Title: NCU00466 glutamate--tRNA ligase, Neurospora crassa

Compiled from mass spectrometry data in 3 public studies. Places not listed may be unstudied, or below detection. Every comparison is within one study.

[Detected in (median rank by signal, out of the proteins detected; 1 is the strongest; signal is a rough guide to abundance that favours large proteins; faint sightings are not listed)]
• mycelium; #1100 of 3600 (1 study)
• cultured cells; #1100 of 3200 (2 studies, 960 to 1200)
• conidia; #1400 of 3600 (1 study)